## Culture supernatant proteins of a Megasphaera elsdenii and Butyrivibrio fibrisolvens co-culture grown on fructose [1-208 of 1665]

Two rumen bacteria were grown together anaerobically in YCFA medium with fructose as the added carbon source. Megasphaera elsdenii ferments sugars and lactate to butyrate and other short-chain fatty acids. Butyrivibrio fibrisolvens degrades plant polysaccharides and also produces butyrate. After the cells were pelleted, the proteins remaining in the medium were analysed.

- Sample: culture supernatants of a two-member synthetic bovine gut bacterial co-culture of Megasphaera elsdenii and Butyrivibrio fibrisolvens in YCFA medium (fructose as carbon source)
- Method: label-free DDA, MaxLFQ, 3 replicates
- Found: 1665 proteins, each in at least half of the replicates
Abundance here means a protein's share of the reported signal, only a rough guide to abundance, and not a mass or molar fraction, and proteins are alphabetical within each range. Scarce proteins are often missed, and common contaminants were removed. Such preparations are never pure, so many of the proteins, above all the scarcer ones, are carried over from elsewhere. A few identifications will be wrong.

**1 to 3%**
id	protein	organism
AVO73523.1	crotonase	Megasphaera elsdenii
AVO73524.1	3-hydroxybutyryl-CoA dehydrogenase	Megasphaera elsdenii
AVO74656.1	acetyl-CoA C-acetyltransferase	Megasphaera elsdenii
AVO74884.1	FAD-binding oxidoreductase	Megasphaera elsdenii
AVO75048.1	pyruvate:ferredoxin (flavodoxin) oxidoreductase	Megasphaera elsdenii
SHH02046.1	GGGtGRT protein	Butyrivibrio fibrisolvens
SHH69157.1	putative multiple sugar transport system substrate-binding protein	Butyrivibrio fibrisolvens
SHI26979.1	elongation factor Tu	Butyrivibrio fibrisolvens
SHI27198.1	small subunit ribosomal protein S9	Butyrivibrio fibrisolvens
SHI28581.1	formate C-acetyltransferase	Butyrivibrio fibrisolvens
SHI29118.1	multiple sugar transport system ATP-binding protein	Butyrivibrio fibrisolvens
SHI29334.1	DNA-binding protein HU-beta	Butyrivibrio fibrisolvens
SHI72378.1	3-hydroxybutyryl-CoA dehydrogenase	Butyrivibrio fibrisolvens
SHI72467.1	acetyl-CoA C-acetyltransferase	Butyrivibrio fibrisolvens
SHI84055.1	phosphoglycerate kinase	Butyrivibrio fibrisolvens

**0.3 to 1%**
gene or accession	protein name	organism
AVO73558.1	PLP-dependent aminotransferase family protein	Megasphaera elsdenii
AVO73846.1	FprA family A-type flavoprotein	Megasphaera elsdenii
AVO73943.1	pyruvate:ferredoxin (flavodoxin) oxidoreductase	Megasphaera elsdenii
AVO74018.1	4-hydroxybutyryl-CoA dehydratase	Megasphaera elsdenii
AVO74322.1	phosphate acetyltransferase	Megasphaera elsdenii
AVO74408.1	NADP-specific glutamate dehydrogenase	Megasphaera elsdenii
AVO74418.1	elongation factor Tu	Megasphaera elsdenii
AVO74511.1	phosphoglycerate kinase	Megasphaera elsdenii
AVO74657.1	acetyl-CoA C-acetyltransferase	Megasphaera elsdenii
AVO74968.1	acyl-CoA dehydrogenase, short-chain specific	Megasphaera elsdenii
AVO75011.1	outer membrane insertion signal	Megasphaera elsdenii
AVO75044.1	acetate kinase	Megasphaera elsdenii
AVO75283.1	translation elongation factor Ts	Megasphaera elsdenii
AVO75593.1	glycerol kinase	Megasphaera elsdenii
SHH02081.1	NifU homolog involved in Fe-S cluster formation	Butyrivibrio fibrisolvens
SHH12853.1	oligopeptide transport system substrate-binding protein	Butyrivibrio fibrisolvens
SHH48242.1	large subunit ribosomal protein L19	Butyrivibrio fibrisolvens
SHH53499.1	glutamate dehydrogenase (NADP+)	Butyrivibrio fibrisolvens
SHH83935.1	pyruvate phosphate dikinase	Butyrivibrio fibrisolvens
SHI02920.1	superoxide reductase	Butyrivibrio fibrisolvens
SHI04622.1	pyruvate-ferredoxin/flavodoxin oxidoreductase	Butyrivibrio fibrisolvens
SHI12787.1	DNA-binding protein HU-beta	Butyrivibrio fibrisolvens
SHI15246.1	elongation factor Ts	Butyrivibrio fibrisolvens
SHI15256.1	small subunit ribosomal protein S2	Butyrivibrio fibrisolvens
SHI15944.1	chaperonin GroEL	Butyrivibrio fibrisolvens
SHI17667.1	raffinose/stachyose/melibiose transport system substrate-binding protein	Butyrivibrio fibrisolvens
SHI24023.1	oxaloacetate decarboxylase, alpha subunit	Butyrivibrio fibrisolvens
SHI24056.1	Acetyl-CoA carboxylase, carboxyltransferase component	Butyrivibrio fibrisolvens
SHI26151.1	fructose-bisphosphate aldolase, class II	Butyrivibrio fibrisolvens
SHI26862.1	phosphate butyryltransferase	Butyrivibrio fibrisolvens
SHI26869.1	butyrate kinase	Butyrivibrio fibrisolvens
SHI26927.1	large subunit ribosomal protein L1	Butyrivibrio fibrisolvens
SHI26939.1	large subunit ribosomal protein L10	Butyrivibrio fibrisolvens
SHI26946.1	large subunit ribosomal protein L7/L12	Butyrivibrio fibrisolvens
SHI26968.1	small subunit ribosomal protein S7	Butyrivibrio fibrisolvens
SHI26974.1	elongation factor G	Butyrivibrio fibrisolvens
SHI27005.1	large subunit ribosomal protein L4	Butyrivibrio fibrisolvens
SHI27016.1	large subunit ribosomal protein L2	Butyrivibrio fibrisolvens
SHI27026.1	large subunit ribosomal protein L22	Butyrivibrio fibrisolvens
SHI27048.1	small subunit ribosomal protein S17	Butyrivibrio fibrisolvens
SHI27053.1	large subunit ribosomal protein L14	Butyrivibrio fibrisolvens
SHI27063.1	large subunit ribosomal protein L5	Butyrivibrio fibrisolvens
SHI27072.1	small subunit ribosomal protein S8	Butyrivibrio fibrisolvens
SHI27080.1	large subunit ribosomal protein L6	Butyrivibrio fibrisolvens
SHI27087.1	large subunit ribosomal protein L18	Butyrivibrio fibrisolvens
SHI27093.1	small subunit ribosomal protein S5	Butyrivibrio fibrisolvens
SHI27106.1	large subunit ribosomal protein L15	Butyrivibrio fibrisolvens
SHI27138.1	small subunit ribosomal protein S13	Butyrivibrio fibrisolvens
SHI27149.1	small subunit ribosomal protein S4	Butyrivibrio fibrisolvens
SHI27155.1	DNA-directed RNA polymerase subunit alpha	Butyrivibrio fibrisolvens
SHI27161.1	large subunit ribosomal protein L17	Butyrivibrio fibrisolvens
SHI27194.1	large subunit ribosomal protein L13	Butyrivibrio fibrisolvens
SHI46994.1	arabinogalactan oligomer / maltooligosaccharide transport system substrate-binding protein	Butyrivibrio fibrisolvens
SHI53714.1	L-fucose isomerase	Butyrivibrio fibrisolvens
SHI70121.1	hypothetical protein SAMN02745229_03482	Butyrivibrio fibrisolvens
SHI70787.1	putative aldouronate transport system substrate-binding protein	Butyrivibrio fibrisolvens
SHI72257.1	electron transfer flavoprotein alpha subunit	Butyrivibrio fibrisolvens
SHI72300.1	electron transfer flavoprotein beta subunit	Butyrivibrio fibrisolvens
SHI72338.1	butyryl-CoA dehydrogenase	Butyrivibrio fibrisolvens
SHI72508.1	putative sigma-54 modulation protein	Butyrivibrio fibrisolvens
SHI83999.1	glyceraldehyde 3-phosphate dehydrogenase	Butyrivibrio fibrisolvens
SHI84107.1	triosephosphate isomerase	Butyrivibrio fibrisolvens
SHI84552.1	small subunit ribosomal protein S1	Butyrivibrio fibrisolvens
SHI98348.1	ATP-dependent Clp protease, protease subunit	Butyrivibrio fibrisolvens
SHI98393.1	trigger factor	Butyrivibrio fibrisolvens
WP_014016799.1	class II fructose-1,6-bisphosphate aldolase	

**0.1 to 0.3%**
gene or accession	description	organism
AVO73590.1	cysteine--tRNA ligase	Megasphaera elsdenii
AVO73591.1	glutamate--tRNA ligase	Megasphaera elsdenii
AVO73689.1	chaperonin GroEL	Megasphaera elsdenii
AVO73789.1	argininosuccinate synthase	Megasphaera elsdenii
AVO73884.1	glucose-6-phosphate isomerase	Megasphaera elsdenii
AVO73923.1	rubrerythrin family protein	Megasphaera elsdenii
AVO74031.1	serine dehydratase subunit alpha family protein	Megasphaera elsdenii
AVO74033.1	regulator	Megasphaera elsdenii
AVO74036.1	ATP-binding protein	Megasphaera elsdenii
AVO74046.1	GGGtGRT protein	Megasphaera elsdenii
AVO74047.1	hypothetical protein C6362_03280	Megasphaera elsdenii
AVO74088.1	4-hydroxybutyrate CoA-transferase	Megasphaera elsdenii
AVO74089.1	elongation factor G	Megasphaera elsdenii
AVO74101.1	butyryl-CoA:acetate CoA-transferase	Megasphaera elsdenii
AVO74181.1	phosphoenolpyruvate--protein phosphotransferase	Megasphaera elsdenii
AVO74201.1	adenylosuccinate synthase	Megasphaera elsdenii
AVO74290.1	hydroxylamine reductase	Megasphaera elsdenii
AVO74305.1	FAD-dependent oxidoreductase	Megasphaera elsdenii
AVO74338.1	adenylosuccinate lyase	Megasphaera elsdenii
AVO74417.1	elongation factor G	Megasphaera elsdenii
AVO74566.1	transketolase	Megasphaera elsdenii
AVO74582.1	bifunctional 4-hydroxy-3-methylbut-2-enyl diphosphate reductase/30S ribosomal protein S1	Megasphaera elsdenii
AVO74620.1	pyruvate:ferredoxin (flavodoxin) oxidoreductase	Megasphaera elsdenii
AVO74635.1	elongation factor P	Megasphaera elsdenii
AVO74805.1	trigger factor	Megasphaera elsdenii
AVO75202.1	manganese-dependent inorganic pyrophosphatase	Megasphaera elsdenii
etfB	Electron transfer flavoprotein subunit beta	Megasphaera elsdenii
SHH12914.1	phosphoglycerate mutase	Butyrivibrio fibrisolvens
SHH41724.1	Membrane protease subunit, stomatin/prohibitin family, contains C-terminal Zn-ribbon domain	Butyrivibrio fibrisolvens
SHH42211.1	phosphoserine aminotransferase apoenzyme	Butyrivibrio fibrisolvens
SHH42247.1	D-3-phosphoglycerate dehydrogenase	Butyrivibrio fibrisolvens
SHH43614.1	small subunit ribosomal protein S20	Butyrivibrio fibrisolvens
SHH45839.1	basic membrane protein A	Butyrivibrio fibrisolvens
SHH52657.1	1-phosphofructokinase	Butyrivibrio fibrisolvens
SHH53624.1	elongation factor P	Butyrivibrio fibrisolvens
SHH55323.1	raffinose/stachyose/melibiose transport system substrate-binding protein	Butyrivibrio fibrisolvens
SHH69207.1	Alcohol dehydrogenase, class IV	Butyrivibrio fibrisolvens
SHH70392.1	transketolase	Butyrivibrio fibrisolvens
SHH70425.1	transketolase	Butyrivibrio fibrisolvens
SHH82532.1	3-deoxy-D-arabinoheptulosonate-7-phosphate synthase	Butyrivibrio fibrisolvens
SHH88801.1	rod shape-determining protein MreB	Butyrivibrio fibrisolvens
SHH88963.1	hypothetical protein SAMN02745229_01087	Butyrivibrio fibrisolvens
SHH89305.1	putative multiple sugar transport system substrate-binding protein	Butyrivibrio fibrisolvens
SHH89561.1	Cytidylate kinase	Butyrivibrio fibrisolvens
SHH89614.1	glucose-6-phosphate isomerase	Butyrivibrio fibrisolvens
SHH93898.1	DNA-binding protein HU-beta	Butyrivibrio fibrisolvens
SHH93979.1	Protein of unknown function	Butyrivibrio fibrisolvens
SHH94531.1	glycerate dehydrogenase	Butyrivibrio fibrisolvens
SHI04001.1	UDP-glucuronate decarboxylase	Butyrivibrio fibrisolvens
SHI04344.1	glucose-1-phosphate adenylyltransferase	Butyrivibrio fibrisolvens
SHI04531.1	uracil phosphoribosyltransferase	Butyrivibrio fibrisolvens
SHI05006.1	small subunit ribosomal protein S18	Butyrivibrio fibrisolvens
SHI05043.1	small subunit ribosomal protein S6	Butyrivibrio fibrisolvens
SHI11490.1	Adenylosuccinate synthetase	Butyrivibrio fibrisolvens
SHI11560.1	large subunit ribosomal protein L20	Butyrivibrio fibrisolvens
SHI12658.1	6-phosphofructokinase 1	Butyrivibrio fibrisolvens
SHI17678.1	sucrose phosphorylase	Butyrivibrio fibrisolvens
SHI18563.1	multiple sugar transport system substrate-binding protein	Butyrivibrio fibrisolvens
SHI18757.1	Rubrerythrin	Butyrivibrio fibrisolvens
SHI20779.1	molecular chaperone DnaK	Butyrivibrio fibrisolvens
SHI23304.1	large subunit ribosomal protein L21	Butyrivibrio fibrisolvens
SHI24041.1	Biotin-requiring enzyme	Butyrivibrio fibrisolvens
SHI24395.1	elongation factor G	Butyrivibrio fibrisolvens
SHI24493.1	Aspartyl aminopeptidase	Butyrivibrio fibrisolvens
SHI25612.1	2-dehydro-3-deoxygluconokinase	Butyrivibrio fibrisolvens
SHI26144.1	hypothetical protein SAMN02745229_02531	Butyrivibrio fibrisolvens
SHI26914.1	transcription antitermination protein nusG	Butyrivibrio fibrisolvens
SHI26920.1	large subunit ribosomal protein L11	Butyrivibrio fibrisolvens
SHI26952.1	DNA-directed RNA polymerase subunit beta	Butyrivibrio fibrisolvens
SHI26962.1	SSU ribosomal protein S12P	Butyrivibrio fibrisolvens
SHI26994.1	SSU ribosomal protein S10P	Butyrivibrio fibrisolvens
SHI27000.1	large subunit ribosomal protein L3	Butyrivibrio fibrisolvens
SHI27010.1	large subunit ribosomal protein L23	Butyrivibrio fibrisolvens
SHI27032.1	small subunit ribosomal protein S3	Butyrivibrio fibrisolvens
SHI27037.1	large subunit ribosomal protein L16	Butyrivibrio fibrisolvens
SHI27058.1	large subunit ribosomal protein L24	Butyrivibrio fibrisolvens
SHI27143.1	small subunit ribosomal protein S11	Butyrivibrio fibrisolvens
SHI27642.1	diaminopimelate dehydrogenase	Butyrivibrio fibrisolvens
SHI28345.1	glucose-1-phosphate thymidylyltransferase	Butyrivibrio fibrisolvens
SHI28351.1	dTDP-glucose 4,6-dehydratase	Butyrivibrio fibrisolvens
SHI29052.1	methionyl-tRNA synthetase	Butyrivibrio fibrisolvens
SHI29268.1	Uncharacterized conserved protein YaaN involved in tellurite resistance	Butyrivibrio fibrisolvens
SHI29565.1	alpha-glucosidase	Butyrivibrio fibrisolvens
SHI29611.1	fructose-bisphosphate aldolase, class II	Butyrivibrio fibrisolvens
SHI34919.1	phosphoenolpyruvate carboxykinase (ATP)	Butyrivibrio fibrisolvens
SHI36203.1	methionine adenosyltransferase	Butyrivibrio fibrisolvens
SHI36298.1	6-phosphofructokinase	Butyrivibrio fibrisolvens
SHI36567.1	Regulator of protease activity HflC, stomatin/prohibitin superfamily	Butyrivibrio fibrisolvens
SHI40166.1	threonyl-tRNA synthetase	Butyrivibrio fibrisolvens
SHI43309.1	zinc-ribbon domain-containing protein	Butyrivibrio fibrisolvens
SHI49258.1	3-oxoacyl-[acyl-carrier-protein] synthase II	Butyrivibrio fibrisolvens
SHI49353.1	[acyl-carrier-protein] S-malonyltransferase	Butyrivibrio fibrisolvens
SHI53361.1	F-type H+-transporting ATPase subunit c	Butyrivibrio fibrisolvens
SHI53613.1	F-type H+-transporting ATPase subunit beta	Butyrivibrio fibrisolvens
SHI53803.1	UDP-N-acetylglucosamine/UDP-N-acetylgalactosaminediphosphorylase	Butyrivibrio fibrisolvens
SHI53861.1	UDP-glucose 4-epimerase	Butyrivibrio fibrisolvens
SHI55703.1	replication restart DNA helicase PriA	Butyrivibrio fibrisolvens
SHI56765.1	seryl-tRNA synthetase	Butyrivibrio fibrisolvens
SHI58236.1	Polymer-forming protein	Butyrivibrio fibrisolvens
SHI58284.1	uridylate kinase	Butyrivibrio fibrisolvens
SHI58327.1	ribosome recycling factor	Butyrivibrio fibrisolvens
SHI58847.1	NusA antitermination factor	Butyrivibrio fibrisolvens
SHI59313.1	polyribonucleotide nucleotidyltransferase	Butyrivibrio fibrisolvens
SHI72426.1	enoyl-CoA hydratase	Butyrivibrio fibrisolvens
SHI85291.1	deoxyribose-phosphate aldolase	Butyrivibrio fibrisolvens
SHI93832.1	hypothetical protein SAMN02745229_03866	Butyrivibrio fibrisolvens
SHJ05842.1	phosphoglucomutase	Butyrivibrio fibrisolvens
WP_014015309.1	acetyl-CoA hydrolase/transferase family protein	Megasphaera elsdenii
WP_014015631.1	iron-containing alcohol dehydrogenase family protein	Megasphaera elsdenii

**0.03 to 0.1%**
id	protein name	matched species
AVO73736.1	LL-diaminopimelate aminotransferase	Megasphaera elsdenii
AVO74443.1	adenylate kinase	Megasphaera elsdenii
AVO74450.1	DNA-directed RNA polymerase subunit alpha	Megasphaera elsdenii
AVO74545.1	serine--tRNA ligase	Megasphaera elsdenii
SHH03667.1	ferredoxin--NADP+ reductase	Butyrivibrio fibrisolvens
SHH52696.1	PTS system, fructose-specific IIC component	Butyrivibrio fibrisolvens
SHI13819.1	HSP20 family protein	Butyrivibrio fibrisolvens
SHI23076.1	large subunit ribosomal protein L28	Butyrivibrio fibrisolvens
SHI24110.1	glycyl-tRNA synthetase	Butyrivibrio fibrisolvens
SHI25606.1	2-dehydro-3-deoxyphosphogluconate aldolase / (4S)-4-hydroxy-2-oxoglutarate aldolase	Butyrivibrio fibrisolvens
SHI27824.1	Protein of unknown function	Butyrivibrio fibrisolvens
SHI46371.1	orotate phosphoribosyltransferase	Butyrivibrio fibrisolvens
SHI53408.1	F-type H+-transporting ATPase subunit b	Butyrivibrio fibrisolvens
SHI56469.1	spoIIIJ-associated protein	Butyrivibrio fibrisolvens
SHI59259.1	small subunit ribosomal protein S15	Butyrivibrio fibrisolvens
SHI85187.1	threonine synthase	Butyrivibrio fibrisolvens
SHI92496.1	IMP dehydrogenase	Butyrivibrio fibrisolvens
WP_021906354.1	glutamate synthase large subunit	

Several substrate-binding proteins of ABC sugar transporters appear near the top, for raffinose/stachyose/melibiose, aldouronates and arabinogalactan or maltooligosaccharides. These fit a polysaccharide-degrading Butyrivibrio. The rest is mostly cytoplasmic, including elongation factor Tu, pyruvate:ferredoxin oxidoreductase, butyrate pathway enzymes and ribosomal proteins, which points to cell lysis as the main source of protein in the medium.